## Ribosomal protein L38, putative (Tc00.1047053509351.4) in Trypanosoma cruzi

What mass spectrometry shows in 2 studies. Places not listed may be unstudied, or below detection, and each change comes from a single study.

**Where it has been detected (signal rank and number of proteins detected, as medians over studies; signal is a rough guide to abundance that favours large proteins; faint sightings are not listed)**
  amastigotes; rank 280 of 4700 (1 study)
  epimastigotes; rank 480 of 7500 (1 study)
  trypomastigotes; rank 540 of 3400 (1 study)
  cultured cells; rank 1100 of 3200 (1 study)
  cultured cells (Trypanosoma cruzi with Rattus norvegicus); rank 1400 of 3100 (1 study)

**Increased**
  Trypanosoma cruzi Sylvio X10 cell culture-derived trypomastigotes from infected H9-C2 cardiomyocyte cultures vs Trypanosoma cruzi Sylvio X10 epimastigotes from axenic culture; cell-derived trypomastigotes vs epimastigotes: 1.6× (n=4)

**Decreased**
  Trypanosoma cruzi Sylvio X10 metacyclic trypomastigotes purified from culture vs Trypanosoma cruzi Sylvio X10 epimastigotes from axenic culture; metacyclic trypomastigotes vs epimastigotes: 1.7× (n=4)